Title: TNase-like domain-containing protein (A0A3Q2U8W3) in Gallus gallus

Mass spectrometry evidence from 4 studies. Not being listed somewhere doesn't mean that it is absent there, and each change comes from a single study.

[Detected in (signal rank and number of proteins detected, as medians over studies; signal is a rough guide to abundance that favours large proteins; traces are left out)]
- chondrogenic micromass culture; no. 840 of 5900 (1 study)
- midbrain; no. 960 of 5800 (1 study)
- bursa of Fabricius (Gallus gallus with Reticuloendotheliosis virus); no. 2100 of 5600 (1 study)

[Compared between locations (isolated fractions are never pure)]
- Gallus gallus embryo cells | migrasomes (collagen) vs cell body | 1.5x lower (n=3)
- Gallus gallus embryo cells | migrasomes (trypsin) vs cell body | 1.7x lower (n=2)